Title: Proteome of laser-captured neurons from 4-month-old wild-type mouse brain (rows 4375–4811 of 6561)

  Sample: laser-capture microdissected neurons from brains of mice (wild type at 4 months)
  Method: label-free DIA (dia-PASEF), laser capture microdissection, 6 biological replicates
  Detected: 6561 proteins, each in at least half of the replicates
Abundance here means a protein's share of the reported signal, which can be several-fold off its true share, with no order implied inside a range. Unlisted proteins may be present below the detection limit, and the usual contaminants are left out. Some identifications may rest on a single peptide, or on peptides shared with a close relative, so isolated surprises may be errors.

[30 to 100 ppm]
Multidrug resistance-associated protein 1 (Abcc1); ATP-binding cassette sub-family D member 2 (Abcd2); ATP-binding cassette sub-family G member 1 (Abcg1); Protein ABHD13 (Abhd13); Putative protein-lysine deacylase ABHD14B (Abhd14b); Alpha/beta hydrolase domain-containing protein 17A (Abhd17a); Alpha/beta hydrolase domain-containing protein 17C (Abhd17c); Phospholipase ABHD3 (Abhd3); Aggrecan core protein (Acan); N-acyl-aliphatic-L-amino acid amidohydrolase (Acy1); Disintegrin and metalloproteinase domain-containing protein 10 (Adam10).
Pituitary adenylate cyclase-activating polypeptide type I receptor (Adcyap1r1); Adhesion G protein-coupled receptor B3 (Adgrb3); Adenylosuccinate synthetase isozyme 1 (Adss1); Adenylosuccinate synthetase isozyme 2 (Adss2); Transcription factor Gibbin (Ahdc1); Activator of 90 kDa heat shock protein ATPase homolog 2 (Ahsa2); Apoptosis-inducing factor 3 (Aifm3); Dol-P-Glc:Glc(2)Man(9)GlcNAc(2)-PP-Dol alpha-1,2-glucosyltransferase (Alg10b); THO complex subunit 4 (Alyref); Ankyrin repeat and SAM domain-containing protein 1A (Anks1a); Anoctamin-10 (Ano10).
Acidic leucine-rich nuclear phosphoprotein 32 family member E (Anp32e); Aminopeptidase N (Anpep); DCC-interacting protein 13-beta (Appl2); Aquaporin-4 (Aqp4); Arf-GAP with Rho-GAP domain, ANK repeat and PH domain-containing protein 2 (Arap2); ADP-ribosylation factor GTPase-activating protein 2 (Arfgap2); Rho GTPase-activating protein 23 (Arhgap23); Rho GTPase-activating protein 25 (Arhgap25); Rho GTPase-activating protein 5 (Arhgap5); ADP-ribosylation factor-like protein 3 (Arl3); ADP-ribosylation factor-like protein 8B (Arl8b).
Aryl hydrocarbon receptor nuclear translocator 2 (Arnt2); Arsenite methyltransferase (As3mt); Acid ceramidase (Asah1); Aspartoacylase (Aspa); Cysteine protease ATG4B (Atg4b); Atrophin-1 (Atn1); Probable phospholipid-transporting ATPase IIB (Atp9b); Attractin (Atrn); BBSome complex member BBS1 (Bbs1); 2-oxoisovalerate dehydrogenase subunit beta, mitochondrial (Bckdhb); B-cell lymphoma/leukemia 11B (Bcl11b).
Bridge-like lipid transfer protein family member 3A (Bltp3a); BCL2/adenovirus E1B 19 kDa protein-interacting protein 3 (Bnip3); Ribosome biogenesis protein BOP1 (Bop1); BLOC-1-related complex subunit 6 (Borcs6); BSD domain-containing protein 1 (Bsdc1); Transcription factor BTF3 homolog 4 (Btf3l4); Complement C1q-like protein 2 (C1ql2); Complement C1q tumor necrosis factor-related protein 4 (C1qtnf4); Multifunctional protein CAD (Cad); Calcium-regulated heat stable protein 1 (Carhsp1); Caveolae-associated protein 2 (Cavin2).
Coiled-coil domain containing 28A (Ccdc28a); Coiled-coil domain-containing protein 85A (Ccdc85a); Coiled-coil domain-containing protein 85C (Ccdc85c); Coiled-coil domain-containing protein 93 (Ccdc93); Cyclin-K (Ccnk); Centriolar coiled-coil protein of 110 kDa (Ccp110); CD82 antigen (Cd82); Cell division cycle 5-like protein (Cdc5l); Cyclin-dependent kinase 18 (Cdk18); Cyclin-dependent kinase 19 (Cdk19); Centrosomal protein of 170 kDa protein B (Cep170b).
Carboxylesterase 1C (Ces1c); Centrin-2 (Cetn2); Chromosome alignment-maintaining phosphoprotein 1 (Champ1); Muscarinic acetylcholine receptor M4 (Chrm4); Chondroitin sulfate synthase 3 (Chsy3); H(+)/Cl(-) exchange transporter 3 (Clcn3); Protein CLEC16A (Clec16a); Polyribonucleotide 5'-hydroxyl-kinase Clp1 (Clp1); Lipid scramblase CLPTM1L (Clptm1l); Cltc; Contactin-3 (Cntn3).
Contactin-associated protein like 5-1 (Cntnap5a); Conserved oligomeric Golgi complex subunit 4 (Cog4); Coilin (Coil); COMM domain-containing protein 4 (Commd4); COMM domain-containing protein 5 (Commd5); Catechol O-methyltransferase domain-containing protein 1 (Comtd1); Coenzyme Q10A (Coq10a); Ubiquinone biosynthesis protein COQ4 homolog, mitochondrial (Coq4); Ubiquinone biosynthesis monooxygenase COQ6, mitochondrial (Coq6); Atypical kinase COQ8B, mitochondrial (Coq8b); Cytochrome c oxidase subunit 4 isoform 2, mitochondrial (Cox4i2).
Cryptochrome-2 (Cry2); CUB and sushi domain-containing protein 1 (Csmd1); Casein kinase I isoform gamma-1 (Csnk1g1); Chondroitin sulfate proteoglycan 4 (Cspg4); CST complex subunit CTC1 (Ctc1); CTP synthase 1 (Ctps1); Lysosomal protective protein (Ctsa); Cathepsin F (Ctsf); Pre-mRNA-splicing factor CWC22 homolog (Cwc22); Fractalkine (Cx3cl1); Neuferricin (Cyb5d2).
ATP-dependent RNA helicase DDX39A (Ddx39a); GATOR1 complex protein DEPDC5 (Depdc5); Desumoylating isopeptidase 1 (Desi1); RNA helicase (Dhx35); Dedicator of cytokinesis protein 7 (Dock7); Dolichyldiphosphatase 1 (Dolpp1); Dystonin (Dst); E3 ubiquitin-protein ligase DZIP3 (Dzip3); Enoyl-CoA delta isomerase 2 (Eci2); Epidermal growth factor receptor (Egfr); EH domain-binding protein 1 (Ehbp1).
Zinc phosphodiesterase ELAC protein 2 (Elac2); Endosome/lysosome-associated apoptosis and autophagy regulator 1 (Elapor1); Ectonucleotide pyrophosphatase/phosphodiesterase family member 5 (Enpp5); Protein 4.1 (Epb41); Ephrin type-B receptor 6 (Ephb6); Epoxide hydrolase 1 (Ephx1); Epidermal growth factor receptor substrate 15 (Eps15); Endoplasmic reticulum aminopeptidase 1 (Erap1); Endoplasmic reticulum-Golgi intermediate compartment protein 3 (Ergic3); ERO1-like protein beta (Ero1b); Ena/VASP-like protein (Evl).
Exosome complex component RRP45 (Exosc9); Fatty acid desaturase 3 (Fads3); Protein FAM234A (Fam234a); Protein FAM3C (Fam3c); Leucine repeat adapter protein 25 (Fam89b); Protein FAM91A1 (Fam91a1); Protein FAM98A (Fam98a); Fanconi anemia group M protein homolog (Fancm); Phenylalanine--tRNA ligase, mitochondrial (Fars2); Squalene synthase (Fdft1); Flap endonuclease 1 (Fen1).
Fermitin family homolog 3 (Fermt3); Fibrinogen alpha chain (Fga); Fibrinogen gamma chain (Fgg); FK506-binding protein 15 (Fkbp15); Filamin-B (Flnb); Formin-2 (Fmn2); FERM domain-containing protein 8 (Frmd8); Frataxin, mitochondrial (Fxn); Lysosomal alpha-glucosidase (Gaa); Gamma-aminobutyric acid receptor subunit delta (Gabrd); UDP-glucose 4-epimerase (Gale).
Glutamyl-tRNA(Gln) amidotransferase subunit B, mitochondrial (Gatb); FAD-linked sulfhydryl oxidase ALR (Gfer); GRB10-interacting GYF protein 1 (Gigyf1); Glucocorticoid-induced transcript 1 protein (Glcci1); D-glucuronyl C5-epimerase (Glce); Gm17296; Glucocorticoid modulatory element-binding protein 2 (Gmeb2); Glucosamine-6-phosphate deaminase 2 (Gnpda2); Glycerol-3-phosphate acyltransferase 1, mitochondrial (Gpam); Glypican-5 (Gpc5); G-protein coupled receptor-associated sorting protein 1 (Gprasp1).
G-protein-signaling modulator 1 (Gpsm1); G protein-coupled receptor kinase 6 (Grk6); Germ cell-specific gene 1-like protein (Gsg1l); Glutathione reductase, mitochondrial (Gsr); General transcription factor IIH subunit 4 (Gtf2h4); General transcription factor 3C polypeptide 1 (Gtf3c1); General transcription factor 3C polypeptide 5 (Gtf3c5); GTP-binding protein 8 (Gtpbp8); Histidine--tRNA ligase, mitochondrial (Hars2); HEAT repeat-containing protein 3 (Heatr3); Hdc homolog, cell cycle regulator (Heca).
Homeobox-containing protein 1 (Hmbox1); High mobility group protein 20A (Hmg20a); Heat shock 70 kDa protein 14 (Hspa14); Serine protease HTRA1 (Htra1); Inositol polyphosphate 5-phosphatase K (Inpp5k); Integrator complex subunit 1 (Ints1); Importin-11 (Ipo11); Ras GTPase-activating-like protein IQGAP1 (Iqgap1); Ubiquitin-like protein ISG15 (Isg15); Inter-alpha-trypsin inhibitor heavy chain H3 (Itih3); Janus kinase and microtubule interacting protein 2 (Jakmip2).
Junctophilin-4 (Jph4); Katanin p80 WD40 repeat-containing subunit B1 (Katnb1); E3 ubiquitin-protein ligase KCMF1 (Kcmf1); NADP-dependent oxidoreductase domain-containing protein (Kcnab3); Lysine-specific demethylase 3B (Kdm3b); Alpha-ketoglutarate dehydrogenase component 4 (Kgd4); Dyslexia-associated protein KIAA0319-like protein (Kiaa0319l); Kinesin-like protein KIF3C (Kif3c); Kelch-like protein 29 (Klhl29); Kininogen-1 (Kng1); Kinase suppressor of Ras 2 (Ksr2).
Laminin subunit alpha-1 (Lama1); LIM domain-binding protein 2 (Ldb2); Inner nuclear membrane protein Man1 (Lemd3); Galectin-1 (Lgals1); Leucine-rich repeat flightless-interacting protein 2 (Lrrfip2); E3 ubiquitin-protein ligase listerin (Ltn1); Luc7-like protein 3 (Luc7l3); Macoilin (Maco1); Endoplasmic reticulum mannosyl-oligosaccharide 1,2-alpha-mannosidase (Man1b1); Mitogen-activated protein kinase kinase kinase 5 (Map3k5); Mitogen-activated protein kinase kinase kinase 7 (Map3k7).
Mitogen-activated protein kinase 14 (Mapk14); Mitochondrial antiviral-signaling protein (Mavs); Mitochondrial calcium uniporter regulator 1 (Mcur1); Myocyte-specific enhancer factor 2A (Mef2a); Multiple epidermal growth factor-like domains protein 8 (Megf8); RNA N(6)-adenosine-methyltransferase METTL16 (Mettl16); Major facilitator superfamily domain containing 6 (Mfsd6); Ubiquitin carboxyl-terminal hydrolase MINDY-1 (Mindy1); Ubiquitin carboxyl-terminal hydrolase MINDY-3 (Mindy3); Mitochondrial intermediate peptidase (Mipep); Membrane protein MLC1 (Mlc1).
CDK-activating kinase assembly factor MAT1 (Mnat1); Protein MON2 homolog (Mon2); Multiple PDZ domain protein (Mpdz); Mitochondrial inner membrane protein Mpv17 (Mpv17); Large ribosomal subunit protein bL17m (Mrpl17); Large ribosomal subunit protein uL23m (Mrpl23); Large ribosomal subunit protein mL37 (Mrpl37); Large ribosomal subunit protein mL46 (Mrpl46); Large ribosomal subunit protein mL62 (Mrpl58); Small ribosomal subunit protein uS10m (Mrps10); Small ribosomal subunit protein uS11m (Mrps11).
Small ribosomal subunit protein mS25 (Mrps25); Small ribosomal subunit protein mS31 (Mrps31); DNA mismatch repair protein Msh2 (Msh2); DNA mismatch repair protein Msh6 (Msh6); Protein misato homolog 1 (Msto1); Translation initiation factor IF-2, mitochondrial (Mtif2); Phosphatidylinositol-3,5-bisphosphate 3-phosphatase MTMR2 (Mtmr2); Phosphatidylinositol-3,5-bisphosphate 3-phosphatase MTMR6 (Mtmr6); Poly(A) RNA polymerase, mitochondrial (Mtpap); Multivesicular body subunit 12B (Mvb12b); Myosin light chain 4 (Myl4).
Nicotinamide phosphoribosyltransferase (Nampt); Nicotinate phosphoribosyltransferase (Naprt); RNA cytidine acetyltransferase (Nat10); Protein arginine methyltransferase NDUFAF7, mitochondrial (Ndufaf7); Serine/threonine-protein kinase Nek7 (Nek7); Negative elongation factor A (Nelfa); H/ACA ribonucleoprotein complex subunit 2 (Nhp2); Nidogen-1 (Nid1); NF-kappa-B-repressing factor (Nkrf); Serine/threonine-protein kinase NLK (Nlk); Glutamate receptor (NMDA2C).
Nucleoside diphosphate kinase homolog 7 (Nme7); Nucleolar protein 4 (Nol4); Neural proliferation differentiation and control protein 1 (Npdc1); N-acetylneuraminate lyase (Npl); GATOR1 complex protein NPRL3 (Nprl3); Glucocorticoid receptor (Nr3c1); Neuritin (Nrn1); Histone-lysine N-methyltransferase NSD2 (Nsd2); tRNA (cytosine(72)-C(5))-methyltransferase NSUN6 (Nsun6); Netrin-G2 (Ntng2); Cancer-related nucleoside-triphosphatase homolog (Ntpcr).
Cytosolic Fe-S cluster assembly factor NUBP2 (Nubp2); 8-oxo-dGDP phosphatase NUDT18 (Nudt18); ADP-sugar pyrophosphatase (Nudt5); Nuclear pore complex protein Nup153 (Nup153); Nucleoporin NUP35 (Nup35); Nucleoporin Nup43 (Nup43); Nuclear pore complex protein Nup50 (Nup50); Opioid growth factor receptor-like protein 1 (Ogfrl1); Olfactory marker protein (Omp); Oxysterol-binding protein-related protein 2 (Osbpl2); OTU domain-containing protein 7B (Otud7b).
Prolyl 4-hydroxylase subunit alpha-1 (P4ha1); Transmembrane prolyl 4-hydroxylase (P4htm); Poly(A)-specific ribonuclease PARN (Parn); Cadherin domain-containing protein (Pcdhgc4); mRNA (2'-O-methyladenosine-N(6)-)-methyltransferase (Pcif1); Choline-phosphate cytidylyltransferase A (Pcyt1a); 28 kDa heat- and acid-stable phosphoprotein (Pdap1); Platelet-derived growth factor receptor beta (Pdgfrb); Pyridoxal kinase (Pdxk); PHD finger protein 14 (Phf14); Pleckstrin homology like domain, family B, member 1 (Phldb1).
E3 SUMO-protein ligase PIAS2 (Pias2); PIH1 domain-containing protein 1 (Pih1d1); Phosphatidylinositol 4,5-bisphosphate 3-kinase catalytic subunit alpha isoform (Pik3ca); Phosphatidylinositol 3-kinase regulatory subunit alpha (Pik3r1); Presequence protease, mitochondrial (Pitrm1); 1-phosphatidylinositol 4,5-bisphosphate phosphodiesterase delta-1 (Plcd1); 1-phosphatidylinositol 4,5-bisphosphate phosphodiesterase eta-2 (Plch2); Phospholipid phosphatase-related protein type 2 (Plppr2); Phospholipid scramblase 3 (Plscr3); Phospholipid transfer protein (Pltp); Plexin-A3 (Plxna3).
Pro-MCH (Pmch); Bifunctional polynucleotide phosphatase/kinase (Pnkp); Polyribonucleotide nucleotidyltransferase 1, mitochondrial (Pnpt1); DNA-directed RNA polymerase II subunit RPB1 (Polr2a); DNA-directed RNA polymerase II subunit RPB2 (Polr2b); Phosphopantothenate--cysteine ligase (Ppcs); Peptidyl-prolyl cis-trans isomerase-like 1 (Ppil1); Protein phosphatase 1A (Ppm1a); Protein phosphatase 1 regulatory subunit 12B (Ppp1r12b); Protein phosphatase 1 regulatory subunit 3F (Ppp1r3f); Protein phosphatase 1 regulatory subunit 3G (Ppp1r3g).
Serine/threonine-protein phosphatase 2B catalytic subunit gamma isoform (Ppp3cc); Serine/threonine-protein phosphatase 4 regulatory subunit 2 (Ppp4r2); SMEK homolog 1 (Ppp4r3a); Serine/threonine-protein phosphatase 6 catalytic subunit (Ppp6c); Prickle-like protein 1 (Prickle1); 5'-AMP-activated protein kinase subunit gamma-1 (Prkag1); Pre-mRNA-splicing factor 38B (Prpf38b); Ribose-phosphate pyrophosphokinase 2 (Prps2); Protein PRRC2C (Prrc2c); Protein prune homolog 2 (Prune2); Proteasome activator complex subunit 1 (Psme1).
Pentatricopeptide repeat-containing protein 2, mitochondrial (Ptcd2); Receptor-type tyrosine-protein phosphatase mu (Ptprm); Uncharacterized protein C2orf72 homolog (Q9CYS6); Mitochondrial protein C2orf69 homolog (Q9D9H8); Ras-related protein Ral-A (Rala); Ras-related protein Ral-B (Ralb); Ras-related protein Rap-2c (Rap2c); RasGEF domain family, member 1A (Rasgef1a); RAS guanyl-releasing protein 1 (Rasgrp1); RAS guanyl-releasing protein 2 (Rasgrp2); RB1-inducible coiled-coil protein 1 (Rb1cc1).
RNA-binding protein 12B-B (Rbm12b2/Rbm12b1); RNA-binding protein 15 (Rbm15); RNA-binding protein 4B (Rbm4b); RNA-binding protein 7 (Rbm7); Retinol dehydrogenase 11 (Rdh11); RING finger protein 112 (Rnf112); E3 ubiquitin-protein ligase RNF123 (Rnf123); E3 ubiquitin-protein ligase RING2 (Rnf2); E3 ubiquitin-protein ligase RNF31 (Rnf31); RNA-binding protein Ro60 (RO60); Replication protein A 32 kDa subunit (Rpa2).
RNA polymerase II-associated protein 3 (Rpap3); Ribosomal protein eL22-like 1 (Rpl22l1); Regulation of nuclear pre-mRNA domain-containing protein 1B (Rprd1b); Regulation of nuclear pre-mRNA domain-containing protein 2 (Rprd2); Ras-related protein R-Ras2 (Rras2); Ribonucleoside-diphosphate reductase subunit M2 B (Rrm2b); Ribosome biogenesis regulatory protein homolog (Rrs1); Reticulon-4 receptor (Rtn4r); Sterile alpha motif domain-containing protein 14 (Samd14); Deoxynucleoside triphosphate triphosphohydrolase SAMHD1 (Samhd1); S phase cyclin A-associated protein in the ER (Scaper).
Syndecan-4 (Sdc4); Protein transport protein Sec61 subunit alpha isoform 1 (Sec61a1); Protein SERAC1 (Serac1); Alpha-1-antitrypsin 1-3 (Serpina1c); Serine protease inhibitor A3K (Serpina3k); Serpin B8 (Serpinb8); Glia-derived nexin (Serpine2); Serpin H1 (Serpinh1); Protein Shroom3 (Shroom3); Superkiller complex protein 8 (Skic8); Mitochondrial thiamine pyrophosphate carrier (Slc25a19).
Solute carrier family 35 member E1 (Slc35e1); Sodium-coupled neutral amino acid symporter 1 (Slc38a1); Solute carrier family 49 member 4 (Slc49a4); Band 3 anion transport protein (Slc4a1); Asc-type amino acid transporter 1 (Slc7a10); Essential MCU regulator, mitochondrial (Smdt1); Nonsense-mediated mRNA decay factor SMG8 (Smg8); Small integral membrane protein 12 (Smim12); Vacuolar-sorting protein SNF8 (Snf8); Small nuclear ribonucleoprotein F (Snrpf); Ankyrin repeat domain-containing protein SOWAHB (Sowahb).
Sperm-associated antigen 7 (Spag7); Spartin (Spart); Testican-1 (Spock1); SLIT-ROBO Rho GTPase-activating protein 1 (Srgap1); Signal transducing adapter molecule 2 (Stam2); Signal transducer and activator of transcription 5B (Stat5b); Serine/threonine-protein kinase STK11 (Stk11); Serine/threonine-protein kinase 11-interacting protein (Stk11ip); STE20-related kinase adapter protein alpha (Strada); Striatin-interacting proteins 2 (Strip2); Syntaxin-18 (Stx18).
Syntaxin-4 (Stx4); Syntaxin-binding protein 3 (Stxbp3); SUN domain-containing protein 2 (Sun2); Translational activator of cytochrome c oxidase 1 (Taco1); TBC1 domain family member 13 (Tbc1d13); TBC1 domain family member 23 (Tbc1d23); Tubulin-specific chaperone E (Tbce); FAST kinase domain-containing protein 4 (Tbrg4); Testis-expressed protein 2 (Tex2); Serotransferrin (Tf); Protein-glutamine gamma-glutamyltransferase 2 (Tgm2).
Thyroid hormone receptor alpha (Thra); Mitochondrial import inner membrane translocase subunit Tim10 (Timm10); Mitochondrial import inner membrane translocase subunit Tim17-A (Timm17a); Tight junction protein 2 (Tjp2); Transmembrane and coiled-coil domains protein 2 (Tmcc2); Transmembrane protein 186 (Tmem186); Transmembrane protein 192 (Tmem192); Transmembrane protein 205 (Tmem205); Transmembrane protein 87A (Tmem87a); Tropomodulin-3 (Tmod3); Transmembrane protein with metallophosphoesterase domain (Tmppe).
Tenascin (Tnc); TOX high mobility group box family member 4 (Tox4); E3 ubiquitin-protein ligase TRIM33 (Trim33); tRNA (adenine(58)-N(1))-methyltransferase non-catalytic subunit TRM6 (Trmt6); TSC complex subunit 2 (Tsc2); TSC22 domain family protein 4 (Tsc22d4); Tetratricopeptide repeat protein 38 (Ttc38); Tetratricopeptide repeat protein 39B (Ttc39b); Tetratricopeptide repeat protein 9A (Ttc9); Thioredoxin, mitochondrial (Txn2); Thioredoxin domain-containing protein 15 (Txndc15).
Ubiquitin-conjugating enzyme E2 Z (Ube2z); E3 ubiquitin-protein ligase UBR3 (Ubr3); Netrin receptor UNC5A (Unc5a); Uracil phosphoribosyltransferase homolog (Uprt); Ubiquitin-related modifier 1 (Urm1); Ubiquitin carboxyl-terminal hydrolase 20 (Usp20); Ubiquitin carboxyl-terminal hydrolase 33 (Usp33); Ubiquitin carboxyl-terminal hydrolase 4 (Usp4); Vasodilator-stimulated phosphoprotein (Vasp); Vacuolar ATPase assembly protein VMA22 (Vma22); Vacuolar protein sorting-associated protein 26C (Vps26c).
Vacuolar protein sorting-associated protein 41 homolog (Vps41); Vesicle transport through interaction with t-SNAREs homolog 1A (Vti1a); von Willebrand factor A domain-containing protein 1 (Vwa1); Wings apart-like protein homolog (Wapl); WASH complex subunit 2 (Washc2); WD repeat-containing protein 81 (Wdr81); Serine/threonine-protein kinase WNK3 (Wnk3); Pre-mRNA-splicing factor SYF1 (Xab2); Tyrosine-protein kinase Yes (Yes1); Protein YIF1B (Yif1b); Ubiquitin thioesterase OTU1 (Yod1).
YTH domain-containing protein 1 (Ythdc1); Zinc finger CCCH domain-containing protein 11A (Zc3h11a); Zinc finger MIZ domain-containing protein 2 (Zmiz2); Protein ZNF365 (Znf365); Zinc finger protein 638 (Znf638); NFX1-type zinc finger-containing protein 1 (Znfx1); Zinc-regulated GTPase metalloprotein activator 1 (Zng1); U2 small nuclear ribonucleoprotein auxiliary factor 35 kDa subunit-related protein 2-like (Zrsr2-ps1).